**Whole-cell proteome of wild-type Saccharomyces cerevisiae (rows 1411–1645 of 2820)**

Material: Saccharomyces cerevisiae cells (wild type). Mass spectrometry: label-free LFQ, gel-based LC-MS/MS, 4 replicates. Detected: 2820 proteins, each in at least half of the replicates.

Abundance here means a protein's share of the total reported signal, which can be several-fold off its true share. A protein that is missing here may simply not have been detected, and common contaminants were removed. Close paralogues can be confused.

Gene	Protein id	Protein	Share (ppm)	Found in
RSC58	Q07979	Chromatin structure-remodeling complex protein RSC58	41	4/4
SNF7	P39929	Vacuolar-sorting protein SNF7	41	4/4
RFC3	P38629	Replication factor C subunit 3	41	4/4
TRM732	Q03496	tRNA (32-2'-O)-methyltransferase regulator TRM732	41	4/4
TOR1	P35169	Serine/threonine-protein kinase TOR1	41	4/4
LCP5	P40079	U3 small nucleolar ribonucleoprotein protein LCP5	41	4/4
KTI12	P34253	Protein KTI12	41	4/4
CAF16	P43569	CCR4-associated factor 16	41	4/4
RSC4	Q02206	Chromatin structure-remodeling complex subunit RSC4	41	4/4
VMA3	P25515	V-type proton ATPase subunit c	40	4/4
DAP2	P18962	Dipeptidyl aminopeptidase B	40	4/4
TY1B-MR2	Q04670	Transposon Ty1-MR2 Gag-Pol polyprotein	40	4/4
DPH6	Q12429	Diphthine--ammonia ligase	40	4/4
NUT1	P53114	Mediator of RNA polymerase II transcription subunit 5	40	4/4
RFC4	P40339	Replication factor C subunit 4	40	4/4
VMA7	P39111	V-type proton ATPase subunit F	40	3/4
DOP1	Q03921	Protein DOP1	40	4/4
ARP9	Q05123	Actin-like protein ARP9	40	4/4
RTT106	P40161	Histone chaperone RTT106	39	4/4
PHO5	P00635	Repressible acid phosphatase	39	4/4
REH1	Q06709	Cytoplasmic 60S subunit biogenesis factor REH1	39	4/4
MNN10	P50108	Probable alpha-1,6-mannosyltransferase MNN10	39	4/4
OAC1	P32332	Mitochondrial oxaloacetate transport protein	39	4/4
RKM4	Q12504	Ribosomal lysine N-methyltransferase 4	39	4/4
STE20	Q03497	Serine/threonine-protein kinase STE20	39	4/4
BDF1	P35817	Bromodomain-containing factor 1	39	4/4
PAM16	P42949	Mitochondrial import inner membrane translocase subunit TIM16	39	4/4
SMD2	Q06217	Small nuclear ribonucleoprotein Sm D2	39	4/4
TIM23	P32897	Mitochondrial import inner membrane translocase subunit TIM23	39	4/4
SSM4	P40318	ERAD-associated E3 ubiquitin-protein ligase DOA10	38	4/4
YBR137W	P38276	UPF0303 protein YBR137W	38	4/4
PFF1	P38244	Vacuolar membrane protease	38	4/4
GGC1	P38988	Mitochondrial GTP/GDP carrier protein 1	38	4/4
CYC8	P14922	General transcriptional corepressor CYC8	38	4/4
YGP1	P38616	Protein YGP1	38	4/4
RBD2	Q12270	Rhomboid-type serine protease 2	38	4/4
TCD2	P36101	tRNA threonylcarbamoyladenosine dehydratase 2	38	4/4
GAD1	Q04792	Glutamate decarboxylase	38	4/4
MDJ1	P35191	DnaJ homolog 1, mitochondrial	38	4/4
ATP7	P30902	ATP synthase subunit d, mitochondrial	38	4/4
RPC34	P32910	DNA-directed RNA polymerase III subunit RPC6	38	4/4
NUP85	P46673	Nucleoporin NUP85	38	4/4
LEC1	Q06839	PX domain-containing protein LEC1	38	4/4
MSC6	Q08818	Meiotic sister-chromatid recombination protein 6, mitochondrial	38	4/4
STT3	P39007	Dolichyl-diphosphooligosaccharide--protein glycosyltransferase subunit STT3	37	4/4
HXT2	P23585	High-affinity glucose transporter HXT2	37	4/4
YHI9	P38765	Uncharacterized isomerase YHI9	37	4/4
TAF5	P38129	SAGA complex/transcription factor TFIID complex subunit TAF5	37	4/4
SRP21	P32342	Signal recognition particle subunit SRP21	37	4/4
RPA12	P32529	DNA-directed RNA polymerase I subunit RPA12	37	4/4
YLR287C	Q05881	Uncharacterized protein YLR287C	37	4/4
BI4	P03879	Intron-encoded RNA maturase bI4	37	2/4
SIN4	P32259	Mediator of RNA polymerase II transcription subunit 16	37	4/4
PLP2	Q12017	Phosducin-like protein 2	37	4/4
RGD2	P43556	Rho-GTPase-activating protein RGD2	37	4/4
RAD23	P32628	UV excision repair protein RAD23	37	4/4
HRR25	P29295	Casein kinase I homolog HRR25	37	4/4
RTT10	Q08924	tRNA (34-2'-O)-methyltransferase regulator RTT10	36	4/4
UTP5	Q04177	U3 small nucleolar RNA-associated protein 5	36	4/4
ADP1	P25371	Probable ATP-dependent permease	36	4/4
LRO1	P40345	Phospholipid:diacylglycerol acyltransferase	36	4/4
HSM3	P38348	DNA mismatch repair protein HSM3	36	4/4
NPL6	P32832	Chromatin structure-remodeling complex subunit RSC7	36	4/4
PRP19	P32523	Pre-mRNA-processing factor 19	36	4/4
SAP190	P36123	SIT4-associating protein SAP190	36	4/4
UBA4	P38820	Adenylyltransferase and sulfurtransferase UBA4	36	4/4
AYR1	P40471	NADPH-dependent 1-acyldihydroxyacetone phosphate reductase	36	4/4
SRP40	P32583	Suppressor protein SRP40	36	3/4
TRZ1	P36159	Ribonuclease Z	36	4/4
DCP1	Q12517	mRNA-decapping enzyme subunit 1	36	4/4
CTF4	Q01454	DNA polymerase alpha-binding protein	36	4/4
RCL1	Q08096	rRNA processing protein RCL1	36	4/4
ARL1	P38116	ADP-ribosylation factor-like protein 1	36	4/4
UTP14	Q04500	U3 small nucleolar RNA-associated protein 14	36	4/4
NOC4	Q06512	Nucleolar complex protein 4	36	4/4
GRX3	Q03835	Monothiol glutaredoxin-3	36	4/4
EMC5	P40540	ER membrane protein complex subunit 5	36	4/4
CKB2	P38930	Casein kinase II subunit beta'	36	4/4
SEC72	P39742	Translocation protein SEC72	36	4/4
REP1	P03871	Partitioning protein REP1	35	4/4
DNF2	Q12675	Phospholipid-transporting ATPase DNF2	35	4/4
REI1	P38344	Cytoplasmic 60S subunit biogenesis factor REI1	35	4/4
PTC5	Q12511	[Pyruvate dehydrogenase [acetyl-transferring]]-phosphatase 1, mitochondrial	35	4/4
PIB2	P53191	Glutamine sensor PIB2	35	4/4
SUC2	P00724	Invertase 2	35	4/4
RIF1	P29539	Telomere length regulator protein RIF1	35	4/4
CKB1	P43639	Casein kinase II subunit beta	35	4/4
RFC1	P38630	Replication factor C subunit 1	35	4/4
EXP1	Q07541	ER export of PMA1 protein 1	35	4/4
MYO1	P08964	Myosin-1	35	4/4
ERG25	P53045	C-4 methylsterol oxidase ERG25	35	4/4
YBR242W	P38331	5'-deoxynucleotidase YBR242W	35	4/4
SWH1	P35845	Oxysterol-binding protein homolog 1	35	4/4
PAM18	Q07914	Mitochondrial import inner membrane translocase subunit TIM14	35	4/4
YTA7	P40340	ATPase histone chaperone YTA7	35	4/4
YRA2	P36036	RNA annealing protein YRA2	35	4/4
DSD1	P53095	D-serine dehydratase	35	4/4
BNI1	P41832	Protein BNI1	35	4/4
VPS21	P36017	Vacuolar protein sorting-associated protein 21	34	4/4
TPK1	P06244	cAMP-dependent protein kinase type 1	34	4/4
RRP17	Q04031	Ribosomal RNA-processing protein 17	34	4/4
RDI1	Q12434	Rho GDP-dissociation inhibitor	34	4/4
HSP31	Q04432	Glutathione-independent glyoxalase HSP31	34	4/4
KRE5	P22023	Killer toxin-resistance protein 5	34	4/4
HRB1	P38922	Serine/arginine (SR)-type shuttling mRNA binding protein HRB1	34	4/4
EMC4	P53073	ER membrane protein complex subunit 4	34	4/4
NUP82	P40368	Nucleoporin NUP82	34	4/4
VRG4	P40107	GDP-mannose transporter 1	34	4/4
ECM16	Q04217	Probable ATP-dependent RNA helicase DHR1	34	4/4
OM45	P16547	Mitochondrial outer membrane protein OM45	34	4/4
EMP24	P32803	Endosomal protein P24B	34	4/4
NUC1	P08466	Mitochondrial nuclease	34	4/4
SGV1	P23293	Serine/threonine-protein kinase BUR1	34	4/4
CKA1	P15790	Casein kinase II subunit alpha	34	4/4
RDH54	P38086	DNA repair and recombination protein RDH54	34	4/4
MRPS35	P53292	Small ribosomal subunit protein mS45	34	4/4
HMG2	P12684	3-hydroxy-3-methylglutaryl-coenzyme A reductase 2	34	4/4
SLT2	Q00772	Mitogen-activated protein kinase SLT2/MPK1	34	4/4
NAT5	Q08689	N-alpha-acetyltransferase NAT5	34	4/4
SST2	P11972	Protein SST2	33	4/4
PWP2	P25635	Periodic tryptophan protein 2	33	4/4
NTA1	P40354	Protein N-terminal amidase	33	4/4
URB2	P47108	Nucleolar pre-ribosomal-associated protein 2	33	4/4
RSM25	P40496	Small ribosomal subunit protein mS23	33	4/4
RLF2	Q12495	Chromatin assembly factor 1 subunit A	33	4/4
CYC1	P00044	Cytochrome c isoform 1	33	4/4
MDM20	Q12387	N-terminal acetyltransferase B complex subunit MDM20	33	4/4
TY2B-DR2/TY2B-F/TY2B-GR2/…	Q03494	Transposon Ty2-DR2 Gag-Pol polyprotein	33	4/4
STV1	P37296	V-type proton ATPase subunit a, Golgi isoform	33	4/4
GNT1	Q12096	Glucose N-acetyltransferase 1	33	4/4
TAF4	P50105	Transcription initiation factor TFIID subunit 4	33	4/4
GNA1	P43577	Glucosamine 6-phosphate N-acetyltransferase	33	4/4
VPS27	P40343	Vacuolar protein sorting-associated protein 27	33	4/4
SHE3	P38272	SWI5-dependent HO expression protein 3	32	4/4
RRP45	Q05636	Exosome complex component RRP45	32	4/4
BZZ1	P38822	Protein BZZ1	32	4/4
NHP6A	P11632	Non-histone chromosomal protein 6A	32	3/4
MIC60	P36112	MICOS complex subunit MIC60	32	4/4
SGM1	P47166	Protein SGM1	32	4/4
RMT2	Q03305	Protein arginine N-methyltransferase 2	32	4/4
DPH1	P40487	2-(3-amino-3-carboxypropyl)histidine synthase subunit 1	32	4/4
UGA2	P38067	Succinate-semialdehyde dehydrogenase [NADP(+)]	32	4/4
DUS1	P53759	tRNA-dihydrouridine(16/17) synthase [NAD(P)(+)]	32	4/4
NVJ2	Q06833	Nucleus-vacuole junction protein 2	32	4/4
EDC3	P39998	Enhancer of mRNA-decapping protein 3	32	4/4
TMA17	Q12513	Translation machinery-associated protein 17	32	4/4
MOT1	P32333	TATA-binding protein-associated factor MOT1	32	4/4
LOS1	P33418	Exportin-T	32	4/4
RPD3	P32561	Histone deacetylase RPD3	32	4/4
PTA1	Q01329	Pre-tRNA-processing protein PTA1	32	4/4
EFG1	Q3E705	rRNA-processing protein EFG1	32	4/4
UBX4	P54730	UBX domain-containing protein 4	32	4/4
SCP1	Q08873	Transgelin	32	4/4
KCS1	Q12494	Inositol hexakisphosphate kinase 1	32	4/4
OSH2	Q12451	Oxysterol-binding protein homolog 2	32	4/4
SEC65	P29478	Signal recognition particle subunit SEC65	32	4/4
ERP2	P39704	Protein ERP2	31	4/4
MPM1	P40364	Mitochondrial peculiar membrane protein 1	31	4/4
UTP6	Q02354	U3 small nucleolar RNA-associated protein 6	31	4/4
PBS2	P08018	MAP kinase kinase PBS2	31	4/4
KAP122	P32767	Importin beta-like protein KAP122	31	4/4
MRP13	P12686	Small ribosomal subunit protein mS27	31	4/4
SDH1	Q00711	Succinate dehydrogenase [ubiquinone] flavoprotein subunit, mitochondrial	31	4/4
RSN1	Q03516	Uncharacterized protein RSN1	31	4/4
SEC20	P28791	Protein transport protein SEC20	31	4/4
RRP3	P38712	ATP-dependent rRNA helicase RRP3	31	4/4
EHD3	P28817	Small ribosomal subunit protein mS47	31	4/4
GCD7	P32502	Translation initiation factor eIF2B subunit beta	31	4/4
POM33	Q12164	Pore membrane protein of 33 kDa	31	4/4
SOF1	P33750	Protein SOF1	31	4/4
SIS2	P36024	Phosphopantothenoylcysteine decarboxylase subunit SIS2	31	4/4
DOT5	P40553	Peroxiredoxin DOT5	31	4/4
SCH9	P11792	Serine/threonine-protein kinase SCH9	31	4/4
SMM1	P53720	tRNA-dihydrouridine(20) synthase [NAD(P)+]	31	4/4
RPA14	P50106	DNA-directed RNA polymerase I subunit RPA14	31	3/4
ELP4	Q02884	Elongator complex protein 4	31	4/4
OST1	P41543	Dolichyl-diphosphooligosaccharide--protein glycosyltransferase subunit 1	31	4/4
BRR2	P32639	Pre-mRNA-splicing helicase BRR2	30	4/4
PEX11	Q12462	Peroxisomal membrane protein PMP27	30	4/4
TYW3	P53177	tRNA wybutosine-synthesizing protein 3	30	4/4
ENA1/ENA2/ENA5	P13587	Sodium/potassium exporting P-type ATPase 1	30	4/4
SMY1	P32364	Kinesin-related protein SMY1	30	4/4
HAT1	Q12341	Histone acetyltransferase type B catalytic subunit	30	4/4
YPK1	P12688	Serine/threonine-protein kinase YPK1	30	4/4
RPA34	P47006	DNA-directed RNA polymerase I subunit RPA34	30	4/4
UBX2	Q04228	UBX domain-containing protein 2	30	4/4
YNL040W	P53960	Putative alanyl-tRNA editing protein alaX	30	4/4
SEC8	P32855	Exocyst complex component SEC8	30	4/4
DOT6	P40059	Transcriptional regulatory protein DOT6	30	4/4
IES6	P32617	Chromatin-remodeling complex subunit IES6	30	4/4
YDR061W	Q12298	Uncharacterized ABC transporter ATP-binding protein YDR061W	30	4/4
TAF6	P53040	SAGA complex/transcription factor TFIID complex subunit TAF6	30	4/4
NUP100	Q02629	Nucleoporin NUP100/NSP100	30	4/4
ZNG1	P53729	Zinc-regulated GTPase metalloprotein activator 1	30	4/4
ECM15	P35195	UPF0045 protein ECM15	30	4/4
ARP7	Q12406	Actin-related protein 7	29	4/4
SEC2	P17065	Rab guanine nucleotide exchange factor SEC2	29	4/4
ECM32	P32644	Putative ATP-dependent RNA helicase ECM32	29	4/4
PAR32	Q12515	Protein PAR32	29	4/4
YET1	P35723	Endoplasmic reticulum transmembrane protein 1	29	4/4
YCK2	P23292	Casein kinase I homolog 2	29	4/4
RTS1	P38903	Serine/threonine-protein phosphatase 2A 56 kDa regulatory subunit delta isoform	29	4/4
RPB3	P16370	DNA-directed RNA polymerase II subunit RPB3	29	4/4
ACB1	P31787	Acyl-CoA-binding protein	29	4/4
POL1	P13382	DNA polymerase alpha catalytic subunit A	29	4/4
YFR016C	P43597	Uncharacterized protein YFR016C	29	4/4
SWD2	P36104	COMPASS component SWD2	29	4/4
YKL100C	P34248	Probable intramembrane protease YKL100C	29	4/4
NNR1	P40165	NAD(P)H-hydrate epimerase	29	4/4
PIS1	P06197	CDP-diacylglycerol--inositol 3-phosphatidyltransferase	29	4/4
SSP120	P39931	Protein SSP120	29	4/4
HCA4	P20448	ATP-dependent RNA helicase HCA4	29	4/4
SED4	P25365	Putative guanine nucleotide-exchange factor SED4	29	4/4
ATG42	P38109	Vacuolar serine-type carboxypeptidase ATG42	29	4/4
YJR096W	P47137	Uncharacterized oxidoreductase YJR096W	29	4/4
YIL108W	P40483	Putative zinc metalloproteinase YIL108W	29	4/4
NUP84	P52891	Nucleoporin NUP84	29	4/4
GSY1	P23337	Glycogen [starch] synthase isoform 1	29	4/4
SSQ1	Q05931	Iron-sulfur cluster biogenesis chaperone, mitochondrial	29	4/4
RKM1	Q08961	Ribosomal lysine N-methyltransferase 1	29	4/4
SGN1	P40561	RNA-binding protein SGN1	29	4/4
MDH2	P22133	Malate dehydrogenase, cytoplasmic	29	4/4
RDL1	Q12305	Thiosulfate:glutathione sulfurtransferase	29	4/4
CDC55	Q00362	Protein phosphatase PP2A regulatory subunit B	28	4/4
BET3	P36149	Trafficking protein particle complex subunit BET3	28	4/4
PTM1	P32857	Membrane protein PTM1	28	4/4
RNH70	P53331	RNA exonuclease 1	28	4/4
DID4	P36108	DOA4-independent degradation protein 4	28	4/4
SAS10	Q12136	Something about silencing protein 10	28	4/4
HIS2	P38635	Histidinol-phosphatase	28	4/4
PDR17	P53844	Phosphatidylinositol transfer protein PDR17	28	4/4
PRP6	P19735	Pre-mRNA-splicing factor 6	28	4/4
MNP1	P53163	Large ribosomal subunit protein bL12m	28	4/4
RPN13	O13563	26S proteasome regulatory subunit RPN13	28	4/4
CDC8	P00572	Thymidylate kinase	28	4/4